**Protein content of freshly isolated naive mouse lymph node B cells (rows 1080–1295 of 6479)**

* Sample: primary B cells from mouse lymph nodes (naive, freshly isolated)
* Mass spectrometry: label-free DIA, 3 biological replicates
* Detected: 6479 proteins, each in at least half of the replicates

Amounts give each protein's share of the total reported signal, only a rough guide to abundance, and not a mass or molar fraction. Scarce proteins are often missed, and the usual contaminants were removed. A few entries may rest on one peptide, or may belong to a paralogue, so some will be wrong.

| gene | protein name | share (ppm) |
| --- | --- | --- |
| Tagln3 | Transgelin-3 | 110 |
| Erp44 | Endoplasmic reticulum resident protein 44 | 110 |
| Psmb9 | Proteasome subunit beta type-9 | 110 |
| Glg1 | Golgi apparatus protein 1 | 110 |
| Aco1 | Cytoplasmic aconitate hydratase | 110 |
| Stat5b | Signal transducer and activator of transcription 5B | 110 |
| Eif4g2 | Eukaryotic translation initiation factor 4 gamma 2 | 110 |
| Septin6 | Septin-6 | 110 |
| Eif3m | Eukaryotic translation initiation factor 3 subunit M | 110 |
| Mob1b | MOB kinase activator 1B | 110 |
| Prkacb | cAMP-dependent protein kinase catalytic subunit beta | 110 |
| Eif4h | Eukaryotic translation initiation factor 4H | 110 |
| Zc3hav1 | Zinc finger CCCH-type antiviral protein 1 | 110 |
| Mri1 | Methylthioribose-1-phosphate isomerase | 110 |
| Napa | Alpha-soluble NSF attachment protein | 110 |
| Pnn | Pinin | 110 |
| Cpsf3 | Cleavage and polyadenylation specificity factor subunit 3 | 110 |
| Acss1 | Acetyl-coenzyme A synthetase 2-like, mitochondrial | 110 |
| Apbb1ip | Amyloid beta A4 precursor protein-binding family B member 1-interacting protein | 110 |
| Apobec3 | DNA dC->dU-editing enzyme APOBEC-3 | 110 |
| Ide | Insulin-degrading enzyme | 110 |
| Ikbkb | Inhibitor of nuclear factor kappa-B kinase subunit beta | 110 |
| Itpr2 | Inositol 1,4,5-trisphosphate-gated calcium channel ITPR2 | 110 |
| Ctsz | Cathepsin Z | 110 |
| Lrrfip1 | Leucine-rich repeat flightless-interacting protein 1 | 100 |
| Eri1 | 3'-5' exoribonuclease 1 | 100 |
| Q9D937 | Uncharacterized protein C11orf98 homolog | 100 |
| Mrps25 | Small ribosomal subunit protein mS25 | 100 |
| Ranbp3 | Ran-binding protein 3 | 100 |
| Adprh | ADP-ribosylhydrolase ARH1 | 100 |
| Sar1b | Small COPII coat GTPase SAR1B | 100 |
| Rpl32 | Large ribosomal subunit protein eL32 | 100 |
| Glo1 | Lactoylglutathione lyase | 100 |
| Smarcd2 | SWI/SNF-related matrix-associated actin-dependent regulator of chromatin subfamily D member 2 | 100 |
| Nat10 | RNA cytidine acetyltransferase | 100 |
| Ndufa10 | NADH dehydrogenase [ubiquinone] 1 alpha subcomplex subunit 10, mitochondrial | 100 |
| Uqcrfs1 | Cytochrome b-c1 complex subunit Rieske, mitochondrial | 100 |
| Arhgef6 | Rho guanine nucleotide exchange factor 6 | 100 |
| Mvp | Major vault protein | 100 |
| Ndufs3 | NADH dehydrogenase [ubiquinone] iron-sulfur protein 3, mitochondrial | 100 |
| Lman2 | Vesicular integral-membrane protein VIP36 | 100 |
| Nrdc | Nardilysin | 100 |
| Ehd4 | EH domain-containing protein 4 | 100 |
| Arf6 | ADP-ribosylation factor 6 | 100 |
| Tubb6 | Tubulin beta-6 chain | 100 |
| Pik3r4 | Phosphoinositide 3-kinase regulatory subunit 4 | 100 |
| Eif1 | Eukaryotic translation initiation factor 1 | 100 |
| Fam98b | Protein FAM98B | 100 |
| Ikzf1 | DNA-binding protein Ikaros | 100 |
| Strap | Serine-threonine kinase receptor-associated protein | 100 |
| Rela | Transcription factor p65 | 100 |
| Prpf3 | U4/U6 small nuclear ribonucleoprotein Prp3 | 100 |
| Yars1 | Tyrosine--tRNA ligase, cytoplasmic | 100 |
| Strn | Striatin | 100 |
| Ehd3 | EH domain-containing protein 3 | 100 |
| Ola1 | Obg-like ATPase 1 | 100 |
| Exosc10 | Exosome complex component 10 | 100 |
| Ralgps2 | Ras-specific guanine nucleotide-releasing factor RalGPS2 | 100 |
| Ripor2 | Rho family-interacting cell polarization regulator 2 | 100 |
| Ppp6c | Serine/threonine-protein phosphatase 6 catalytic subunit | 100 |
| Msh2 | DNA mismatch repair protein Msh2 | 100 |
| Naa15 | N-alpha-acetyltransferase 15, NatA auxiliary subunit | 100 |
| Stag1 | Cohesin subunit SA-1 | 100 |
| Tut4 | Terminal uridylyltransferase 4 | 100 |
| Cdkn2aip | CDKN2A-interacting protein | 100 |
| Pdcd11 | Protein RRP5 homolog | 100 |
| Pmm2 | Phosphomannomutase 2 | 100 |
| Sap18 | Histone deacetylase complex subunit SAP18 | 100 |
| Kdm2a | Lysine-specific demethylase 2A | 100 |
| Hgs | Hepatocyte growth factor-regulated tyrosine kinase substrate | 99 |
| Copg2 | Coatomer subunit gamma-2 | 99 |
| Xrcc5 | X-ray repair cross-complementing protein 5 | 99 |
| Zdbf2 | DBF4-type zinc finger-containing protein 2 homolog | 99 |
| Psmd4 | 26S proteasome non-ATPase regulatory subunit 4 | 99 |
| Aprt | Adenine phosphoribosyltransferase | 99 |
| Arhgap30 | Rho GTPase-activating protein 30 | 99 |
| Herc4 | Probable E3 ubiquitin-protein ligase HERC4 | 99 |
| Atp2a2 | Sarcoplasmic/endoplasmic reticulum calcium ATPase 2 | 99 |
| Purb | Transcriptional regulator protein Pur-beta | 99 |
| Dnajc7 | DnaJ homolog subfamily C member 7 | 99 |
| Gabpa | GA-binding protein alpha chain | 99 |
| Flnb | Filamin-B | 98 |
| Pum3 | Pumilio homolog 3 | 98 |
| Rnps1 | RNA-binding protein with serine-rich domain 1 | 98 |
| Tomm70 | Mitochondrial import receptor subunit TOM70 | 98 |
| Ctbp1 | C-terminal-binding protein 1 | 98 |
| Prpf4 | U4/U6 small nuclear ribonucleoprotein Prp4 | 98 |
| Acaa1a | 3-ketoacyl-CoA thiolase A, peroxisomal | 98 |
| Skp1 | S-phase kinase-associated protein 1 | 98 |
| Btf3 | Transcription factor BTF3 | 98 |
| Smarce1 | SWI/SNF-related matrix-associated actin-dependent regulator of chromatin subfamily E member 1 | 98 |
| Map2k2 | Dual specificity mitogen-activated protein kinase kinase 2 | 98 |
| Itsn2 | Intersectin-2 | 97 |
| Pcnp | PEST proteolytic signal-containing nuclear protein | 97 |
| Itgal | Integrin alpha-L | 97 |
| Sash3 | SAM and SH3 domain-containing protein 3 | 97 |
| Rnmt | mRNA cap guanine-N(7) methyltransferase | 96 |
| Mlec | Malectin | 96 |
| Fkbp15 | FK506-binding protein 15 | 96 |
| Sgpl1 | Sphingosine-1-phosphate lyase 1 | 96 |
| Afg2a | ATPase family gene 2 protein homolog A | 96 |
| Rab18 | Ras-related protein Rab-18 | 96 |
| Edf1 | Endothelial differentiation-related factor 1 | 96 |
| Cbfb | Core-binding factor subunit beta | 96 |
| Dok3 | Docking protein 3 | 95 |
| Morc3 | MORC family CW-type zinc finger protein 3 | 95 |
| Nup153 | Nuclear pore complex protein Nup153 | 95 |
| Jak1 | Tyrosine-protein kinase JAK1 | 95 |
| Ssbp1 | Single-stranded DNA-binding protein, mitochondrial | 95 |
| Xab2 | Pre-mRNA-splicing factor SYF1 | 95 |
| Ifi35 | Interferon-induced 35 kDa protein homolog | 95 |
| Psmd7 | 26S proteasome non-ATPase regulatory subunit 7 | 95 |
| Rhof | Rho-related GTP-binding protein RhoF | 94 |
| Lrba | Lipopolysaccharide-responsive and beige-like anchor protein | 94 |
| Edc4 | Enhancer of mRNA-decapping protein 4 | 94 |
| H2-DMa | Class II histocompatibility antigen, M alpha chain | 94 |
| Znf22 | Zinc finger protein 22 | 94 |
| Vps26a | Vacuolar protein sorting-associated protein 26A | 94 |
| Vrk3 | Serine/threonine-protein kinase VRK3 | 93 |
| Wbp11 | WW domain-binding protein 11 | 93 |
| Rpl36a | Large ribosomal subunit protein eL42 | 93 |
| Cpne3 | Copine-3 | 93 |
| Sephs1 | Selenide, water dikinase 1 | 93 |
| Nup133 | Nuclear pore complex protein Nup133 | 93 |
| Eif3h | Eukaryotic translation initiation factor 3 subunit H | 93 |
| Kmo | Kynurenine 3-monooxygenase | 92 |
| Sec61a1 | Protein transport protein Sec61 subunit alpha isoform 1 | 92 |
| Eif3f | Eukaryotic translation initiation factor 3 subunit F | 92 |
| Hmgn1 | Non-histone chromosomal protein HMG-14 | 92 |
| Dbi | Acyl-CoA-binding protein | 92 |
| Rock1 | Rho-associated protein kinase 1 | 92 |
| Ctnnbl1 | Beta-catenin-like protein 1 | 92 |
| Rab5c | Ras-related protein Rab-5C | 92 |
| Ogt | UDP-N-acetylglucosamine--peptide N-acetylglucosaminyltransferase 110 kDa subunit | 91 |
| Ube2m | NEDD8-conjugating enzyme Ubc12 | 91 |
| Casp1 | Caspase-1 | 91 |
| Kbtbd11 | Kelch repeat and BTB domain-containing protein 11 | 91 |
| Arhgef2 | Rho guanine nucleotide exchange factor 2 | 91 |
| Eif1a | Eukaryotic translation initiation factor 1A | 91 |
| Ppa1 | Inorganic pyrophosphatase | 91 |
| Adss2 | Adenylosuccinate synthetase isozyme 2 | 91 |
| Sfxn1 | Sideroflexin-1 | 91 |
| Dpm1 | Dolichol-phosphate mannosyltransferase subunit 1 | 91 |
| Dpf2 | Zinc finger protein ubi-d4 | 90 |
| Fkbp1a | Peptidyl-prolyl cis-trans isomerase FKBP1A | 90 |
| Eed | Polycomb protein EED | 90 |
| Isyna1 | Inositol-3-phosphate synthase 1 | 90 |
| Ddx19a | ATP-dependent RNA helicase DDX19A | 90 |
| Gmip | GEM-interacting protein | 90 |
| Sugt1 | Protein SGT1 homolog | 90 |
| Pqbp1 | Polyglutamine-binding protein 1 | 89 |
| M6pr | Cation-dependent mannose-6-phosphate receptor | 89 |
| Cisd2 | CDGSH iron-sulfur domain-containing protein 2 | 89 |
| Aldh1b1 | Aldehyde dehydrogenase X, mitochondrial | 89 |
| Plpbp | Pyridoxal phosphate homeostasis protein | 89 |
| Rab10 | Ras-related protein Rab-10 | 89 |
| Mapk3 | Mitogen-activated protein kinase 3 | 89 |
| Snap29 | Synaptosomal-associated protein 29 | 89 |
| Acyp1 | Acylphosphatase-1 | 89 |
| Crkl | Crk-like protein | 89 |
| Blvra | Biliverdin reductase A | 89 |
| Pgp | Glycerol-3-phosphate phosphatase | 89 |
| Tbca | Tubulin-specific chaperone A | 89 |
| Vps4b | Vacuolar protein sorting-associated protein 4B | 89 |
| Qdpr | Dihydropteridine reductase | 88 |
| Nudc | Nuclear migration protein nudC | 88 |
| Ighd | A0A0A6Immunoglobulin heavy constant delta | 88 |
| Itih2 | Inter-alpha-trypsin inhibitor heavy chain H2 | 88 |
| Prrc2c | Protein PRRC2C | 88 |
| Xpo7 | Exportin-7 | 88 |
| Aip | AH receptor-interacting protein | 88 |
| Pfkp | ATP-dependent 6-phosphofructokinase, platelet type | 88 |
| Gemin5 | Gem-associated protein 5 | 87 |
| Stoml2 | Stomatin-like protein 2, mitochondrial | 87 |
| Rps29 | Small ribosomal subunit protein uS14 | 87 |
| Irgm1 | Immunity-related GTPase family M protein 1 | 87 |
| Csnk2a1 | Casein kinase II subunit alpha | 87 |
| Stx7 | Syntaxin-7 | 87 |
| Srp68 | Signal recognition particle subunit SRP68 | 87 |
| Itgb2 | Integrin beta-2 | 87 |
| Ckap5 | Cytoskeleton-associated protein 5 | 87 |
| Ap3b1 | AP-3 complex subunit beta-1 | 87 |
| Cybb | NADPH oxidase 2 | 87 |
| Mtarc2 | Mitochondrial amidoxime reducing component 2 | 87 |
| H2-DMb1 | Class II histocompatibility antigen, M beta 1 chain | 86 |
| Mta3 | Metastasis-associated protein MTA3 | 86 |
| Pcif1 | mRNA (2'-O-methyladenosine-N(6)-)-methyltransferase | 86 |
| Cstf3 | Cleavage stimulation factor subunit 3 | 86 |
| H2bc26 | Histone H2B type 3-B | 86 |
| Sec22b | Vesicle-trafficking protein SEC22b | 86 |
| Chmp4b | Charged multivesicular body protein 4b | 86 |
| Spag9 | C-Jun-amino-terminal kinase-interacting protein 4 | 86 |
| Echs1 | Enoyl-CoA hydratase, mitochondrial | 86 |
| Gnb1 | Guanine nucleotide-binding protein G(I)/G(S)/G(T) subunit beta-1 | 86 |
| Stt3a | Dolichyl-diphosphooligosaccharide--protein glycosyltransferase subunit STT3A | 85 |
| Hsd17b11 | Estradiol 17-beta-dehydrogenase 11 | 85 |
| Eefsec | Selenocysteine-specific elongation factor | 85 |
| Ecpas | Proteasome adapter and scaffold protein ECM29 | 85 |
| Uqcrh | Cytochrome b-c1 complex subunit 6, mitochondrial | 85 |
| Rufy1 | RUN and FYVE domain-containing protein 1 | 85 |
| Cdc73 | Parafibromin | 85 |
| Bud31 | Protein BUD31 homolog | 85 |
| Tbc1d1 | TBC1 domain family member 1 | 85 |
| Ipo7 | Importin-7 | 84 |
| Samm50 | Sorting and assembly machinery component 50 homolog | 84 |
| Spag7 | Sperm-associated antigen 7 | 84 |
| Wdr82 | WD repeat-containing protein 82 | 84 |
| Etf1 | Eukaryotic peptide chain release factor subunit 1 | 84 |
| Ddx18 | ATP-dependent RNA helicase DDX18 | 84 |
| Kynu | Kynureninase | 84 |
| Cox5a | Cytochrome c oxidase subunit 5A, mitochondrial | 84 |
| Pkn1 | Serine/threonine-protein kinase N1 | 84 |
| Dido1 | Death-inducer obliterator 1 | 84 |
| Uap1l1 | UDP-N-acetylhexosamine pyrophosphorylase-like protein 1 | 83 |
| Atp5me | ATP synthase F(0) complex subunit e, mitochondrial | 83 |
| Fau | Ubiquitin-like FUBI-ribosomal protein eS30 fusion protein | 83 |